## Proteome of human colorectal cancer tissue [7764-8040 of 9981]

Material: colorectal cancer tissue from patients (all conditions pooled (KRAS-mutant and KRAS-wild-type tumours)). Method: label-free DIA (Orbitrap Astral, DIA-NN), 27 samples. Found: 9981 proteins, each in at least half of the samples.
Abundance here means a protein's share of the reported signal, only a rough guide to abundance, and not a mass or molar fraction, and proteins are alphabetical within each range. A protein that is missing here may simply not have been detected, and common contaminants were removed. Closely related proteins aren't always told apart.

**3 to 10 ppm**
• ABCB4 Phosphatidylcholine translocator ABCB4
• ACTR8 Actin-related protein 8
• ADAM28 Disintegrin and metalloproteinase domain-containing protein 28
• ADCY6 Adenylate cyclase type 6
• AGPAT4 1-acyl-sn-glycerol-3-phosphate acyltransferase delta
• AKT3 RAC-gamma serine/threonine-protein kinase
• ALKBH4 Alpha-ketoglutarate-dependent dioxygenase alkB homolog 4
• ANKRD36B Ankyrin repeat domain-containing protein 36B
• AOAH Acyloxyacyl hydrolase
• ARHGAP15 Rho GTPase-activating protein 15
• ARMCX1 Armadillo repeat-containing X-linked protein 1
• ASXL1 Polycomb group protein ASXL1
• ATN1 Atrophin-1
• AZI2 5-azacytidine-induced protein 2
• B4GALT3 Beta-1,4-galactosyltransferase 3
• BANP Protein BANP
• BCAR3 Breast cancer anti-estrogen resistance protein 3
• BCL3 B-cell lymphoma 3 protein
• BCLAF3 BCLAF1 and THRAP3 family member 3
• BOD1 Biorientation of chromosomes in cell division protein 1
• BRMS1L Breast cancer metastasis-suppressor 1-like protein
• C19orf12 Protein C19orf12
• C2orf69 Mitochondrial protein C2orf69
• C9orf152 Uncharacterized protein C9orf152
• CA9 Carbonic anhydrase 9
• CABIN1 Calcineurin-binding protein cabin-1
• CADM3 Cell adhesion molecule 3
• CAPN15 Calpain-15
• CARD8 Caspase recruitment domain-containing protein 8
• CARNMT1 Carnosine N-methyltransferase
• CASC3 Protein CASC3
• CCDC32 Coiled-coil domain-containing protein 32
• CCDC59 Thyroid transcription factor 1-associated protein 26
• CCDC9B Coiled-coil domain-containing protein 9B
• CCNB1 G2/mitotic-specific cyclin-B1
• CCNH Cyclin-H
• CCNYL1 Cyclin-Y-like protein 1
• CD180 CD180 antigen
• CDCA8 Borealin
• CDK5RAP1 Mitochondrial tRNA methylthiotransferase CDK5RAP1
• CELA3B Chymotrypsin-like elastase family member 3B
• CEP135 Centrosomal protein of 135 kDa
• CEP152 Centrosomal protein of 152 kDa
• CEP290 Centrosomal protein of 290 kDa
• CHEK1 Serine/threonine-protein kinase Chk1
• CLN8 Protein CLN8
• CNST Consortin
• CNTN1 Contactin-1
• CXCL14 C-X-C motif chemokine 14
• CXXC5 CXXC-type zinc finger protein 5
• CYP2U1 Cytochrome P450 2U1
• CYP4X1 Cytochrome P450 4X1
• DACH1 Dachshund homolog 1
• DCBLD1 Discoidin, CUB and LCCL domain-containing protein 1
• DEF8 Differentially expressed in FDCP 8 homolog
• DFFB DNA fragmentation factor subunit beta
• DHRSX Polyprenol dehydrogenase
• DHX35 Probable ATP-dependent RNA helicase DHX35
• DNLZ DNL-type zinc finger protein
• DNM3 Dynamin-3
• DPY19L3 Protein C-mannosyl-transferase DPY19L3
• DRAM2 DNA damage-regulated autophagy modulator protein 2
• DUOXA2 Dual oxidase maturation factor 2
• DYM Dymeclin
• ECD Protein ecdysoneless homolog
• ENTPD4 Ectonucleoside triphosphate diphosphohydrolase 4
• ERCC1 DNA excision repair protein ERCC-1
• ERCC6 DNA excision repair protein ERCC-6
• ERCC6L DNA excision repair protein ERCC-6-like
• ESRRA Steroid hormone receptor ERR1
• EVI5 Ecotropic viral integration site 5 protein homolog
• EVI5L EVI5-like protein
• EXOC3L2 Exocyst complex component 3-like protein 2
• EXTL2 Exostosin-like 2
• F8 Coagulation factor VIII
• FAM193B Protein FAM193B
• FAM221A Protein FAM221A
• FAT4 Protocadherin Fat 4
• FBXL12 F-box/LRR-repeat protein 12
• FBXO32 F-box only protein 32
• FBXO46 F-box only protein 46
• FCHSD1 F-BAR and double SH3 domains protein 1
• FER Tyrosine-protein kinase Fer
• FERRY3 Ferry endosomal RAB5 effector complex subunit 3
• FGD6 FYVE, RhoGEF and PH domain-containing protein 6
• FGF1 Fibroblast growth factor 1
• FLT1 Vascular endothelial growth factor receptor 1
• FMNL3 Formin-like protein 3
• FPR1 fMet-Leu-Phe receptor
• FYN Tyrosine-protein kinase Fyn
• FZD1 Frizzled-1
• GASK1B Golgi-associated kinase 1B
• GATAD1 GATA zinc finger domain-containing protein 1
• GDF15 Growth/differentiation factor 15
• GDPD1 Lysophospholipase D GDPD1
• GEMIN7 Gem-associated protein 7
• GFPT2 Glutamine--fructose-6-phosphate aminotransferase [isomerizing] 2
• GLT8D2 Glycosyltransferase 8 domain-containing protein 2
• GPATCH11 G patch domain-containing protein 11
• GPATCH4 G patch domain-containing protein 4
• GPSM2 G-protein-signaling modulator 2
• HAUS6 HAUS augmin-like complex subunit 6
• HBQ1 Hemoglobin subunit theta-1
• HFE Hereditary hemochromatosis protein
• HMGCR 3-hydroxy-3-methylglutaryl-coenzyme A reductase
• HSPA1L Heat shock 70 kDa protein 1-like
• HYCC2 Hyccin 2
• IL2RG Cytokine receptor common subunit gamma
• IL6ST Interleukin-6 receptor subunit beta
• INAVA Innate immunity activator protein
• ING1 Inhibitor of growth protein 1
• INO80C INO80 complex subunit C
• JAG1 Protein jagged-1
• KATNA1 Katanin p60 ATPase-containing subunit A1
• KCNMA1 Calcium-activated potassium channel subunit alpha-1
• KCTD3 BTB/POZ domain-containing protein KCTD3
• KIF20B Kinesin-like protein KIF20B
• KLF16 Krueppel-like factor 16
• KMT2B Histone-lysine N-methyltransferase 2B
• KSR1 Kinase suppressor of Ras 1
• LACC1 Purine nucleoside phosphorylase LACC1
• LIAT1 Protein LIAT1
• LILRB1 Leukocyte immunoglobulin-like receptor subfamily B member 1
• LIME1 Lck-interacting transmembrane adapter 1
• LLPH Protein LLP homolog
• LRRC14 Leucine-rich repeat-containing protein 14
• LRRC32 Transforming growth factor beta activator LRRC32
• MADD MAP kinase-activating death domain protein
• MAP6 Microtubule-associated protein 6
• MBL2 Mannose-binding protein C
• MECOM Histone-lysine N-methyltransferase MECOM
• MED30 Mediator of RNA polymerase II transcription subunit 30
• MFSD4A Major facilitator superfamily domain-containing protein 4A
• MIS12 Protein MIS12 homolog
• MLX Max-like protein X
• MORC4 MORC family CW-type zinc finger protein 4
• MPLKIP M-phase-specific PLK1-interacting protein
• MPND MPN domain-containing protein
• MRAS Ras-related protein M-Ras
• MRM2 rRNA methyltransferase 2, mitochondrial
• MSMO1 Methylsterol monooxygenase 1
• MTMR3 Phosphatidylinositol-3,5-bisphosphate 3-phosphatase MTMR3
• MTO1 5-taurinomethyluridine-[tRNA] synthase subunit MTO1, mitochondrial
• MYSM1 Deubiquitinase MYSM1
• NAB1 NGFI-A-binding protein 1
• NAB2 NGFI-A-binding protein 2
• NAGPA N-acetylglucosamine-1-phosphodiester alpha-N-acetylglucosaminidase
• NAT14 Probable N-acetyltransferase 14
• NCOA4 Nuclear receptor coactivator 4
• NECTIN3 Nectin-3
• NECTIN4 Nectin-4
• NEK1 Serine/threonine-protein kinase Nek1
• NEU3 Sialidase-3
• NKTR NK-tumor recognition protein
• NLRC4 NLR family CARD domain-containing protein 4
• NME4 Nucleoside diphosphate kinase, mitochondrial
• NOS2 Nitric oxide synthase, inducible
• NOVA2 RNA-binding protein Nova-2
• NRDE2 Nuclear exosome regulator NRDE2
• NRIP2 Nuclear receptor-interacting protein 2
• NSMCE3 Non-structural maintenance of chromosomes element 3 homolog
• OASL 2'-5'-oligoadenylate synthase-like protein
• ODF2 Outer dense fiber protein 2
• OMD Osteomodulin
• PAMR1 Inactive serine protease PAMR1
• PANK3 Pantothenate kinase 3
• PAX5 Paired box protein Pax-5
• PCLAF PCNA-associated factor
• PCNX3 Pecanex-like protein 3
• PDE3B cGMP-inhibited 3',5'-cyclic phosphodiesterase 3B
• PFKFB4 6-phosphofructo-2-kinase/fructose-2,6-bisphosphatase 4
• PGGHG Protein-glucosylgalactosylhydroxylysine glucosidase
• PI4KB Phosphatidylinositol 4-kinase beta
• PLEKHB2 Pleckstrin homology domain-containing family B member 2
• PLEKHG1 Pleckstrin homology domain-containing family G member 1
• PMS2 Mismatch repair endonuclease PMS2
• POGK Pogo transposable element with KRAB domain
• PPT2 Lysosomal thioesterase PPT2
• PRC1 Protein regulator of cytokinesis 1
• PROSER1 Proline and serine-rich protein 1
• PTPRM Receptor-type tyrosine-protein phosphatase mu
• PXDC1 PX domain-containing protein 1
• PXMP4 Peroxisomal membrane protein 4
• RAB9B Ras-related protein Rab-9B
• RARRES1 Retinoic acid receptor responder protein 1
• RC3H1 Roquin-1
• RCCD1 RCC1 domain-containing protein 1
• RERG Ras-related and estrogen-regulated growth inhibitor
• RHBDF2 Inactive rhomboid protein 2
• RIOK1 Serine/threonine-protein kinase RIO1
• RNASEH1 Ribonuclease H1
• RNF25 E3 ubiquitin-protein ligase RNF25
• RNPC3 RNA-binding region-containing protein 3
• RPF1 Ribosome production factor 1
• RRN3 RNA polymerase I-specific transcription initiation factor RRN3
• RTEL1 Regulator of telomere elongation helicase 1
• RUNDC1 RUN domain-containing protein 1
• RUNX1 Runt-related transcription factor 1
• SAA1 Serum amyloid A-1 protein
• SAMD13 Sterile alpha motif domain-containing protein 13
• SAP30L Histone deacetylase complex subunit SAP30L
• SASH1 SAM and SH3 domain-containing protein 1
• SCN7A Sodium channel protein type 7 subunit alpha
• SEMA3C Semaphorin-3C
• SEMA4A Semaphorin-4A
• SERGEF Secretion-regulating guanine nucleotide exchange factor
• SESTD1 SEC14 domain and spectrin repeat-containing protein 1
• SETD2 Histone-lysine N-methyltransferase SETD2
• SH2B1 SH2B adapter protein 1
• SIN3B Paired amphipathic helix protein Sin3b
• SIRPB1 Signal-regulatory protein beta-1
• SLC39A4 Zinc transporter ZIP4
• SLC39A5 Zinc transporter ZIP5
• SLC46A3 Lysosomal proton-coupled steroid conjugate and bile acid symporter SLC46A3
• SMIM12 Small integral membrane protein 12
• SMURF1 E3 ubiquitin-protein ligase SMURF1
• SNED1 Sushi, nidogen and EGF-like domain-containing protein 1
• SRR Serine racemase
• SSBP2 Single-stranded DNA-binding protein 2
• STARD13 StAR-related lipid transfer protein 13
• STRADA STE20-related kinase adapter protein alpha
• SULF2 Extracellular sulfatase Sulf-2
• SULT1A2 Sulfotransferase 1A2
• SUPT7L STAGA complex 65 subunit gamma
• SVIP Small VCP/p97-interacting protein
• SYNC Syncoilin
• TAF1 Transcription initiation factor TFIID subunit 1
• TAF6L TAF6-like RNA polymerase II p300/CBP-associated factor-associated factor 65 kDa subunit 6L
• TANC2 Protein TANC2
• TANGO6 Transport and Golgi organization protein 6 homolog
• TASP1 Threonine aspartase 1
• TBC1D14 TBC1 domain family member 14
• TCL1A T-cell leukemia/lymphoma protein 1A
• TEAD1 Transcriptional enhancer factor TEF-1
• TECPR2 Tectonin beta-propeller repeat-containing protein 2
• TFAP4 Transcription factor AP-4
• TFCP2L1 Transcription factor CP2-like protein 1
• TGFB3 Transforming growth factor beta-3 proprotein
• TGS1 Trimethylguanosine synthase
• THAP4 Peroxynitrite isomerase THAP4
• TLE2 Transducin-like enhancer protein 2
• TLR2 Toll-like receptor 2
• TMEM243 Transmembrane protein 243
• TMEM51 Transmembrane protein 51
• TMEM9 Proton-transporting V-type ATPase complex assembly regulator TMEM9
• TNFRSF14 Tumor necrosis factor receptor superfamily member 14
• TNFRSF6B Tumor necrosis factor receptor superfamily member 6B
• TNFSF13 Tumor necrosis factor ligand superfamily member 13
• TPCN1 Two pore channel protein 1
• TRIT1 tRNA dimethylallyltransferase
• TSC22D3 TSC22 domain family protein 3
• TTC17 Tetratricopeptide repeat protein 17
• TTI1 TELO2-interacting protein 1 homolog
• TWSG1 Twisted gastrulation protein homolog 1
• TXNL4B Thioredoxin-like protein 4B
• TYW1 S-adenosyl-L-methionine-dependent tRNA 4-demethylwyosine synthase TYW1
• UBE2J2 Ubiquitin-conjugating enzyme E2 J2
• UPRT Uracil phosphoribosyltransferase homolog
• USP53 Ubiquitin carboxyl-terminal hydrolase 53
• USP54 Ubiquitin carboxyl-terminal hydrolase 54
• VANGL1 Vang-like protein 1
• WDR24 GATOR2 complex protein WDR24
• WDR73 Integrator complex assembly factor WDR73
• YBEY Endoribonuclease YbeY
• ZBED1 E3 SUMO-protein ligase ZBED1
• ZBTB20 Zinc finger and BTB domain-containing protein 20
• ZC3H12A Endoribonuclease ZC3H12A
• ZCCHC3 Zinc finger CCHC domain-containing protein 3
• ZDHHC6 Palmitoyltransferase ZDHHC6
• ZER1 Protein zer-1 homolog
• ZFYVE1 Zinc finger FYVE domain-containing protein 1
• ZGPAT Zinc finger CCCH-type with G patch domain-containing protein
• ZNF346 Zinc finger protein 346
• ZNF574 Zinc finger protein 574
• ZNF668 Zinc finger protein 668
• ZSWIM8 Zinc finger SWIM domain-containing protein 8
• ZWILCH Protein zwilch homolog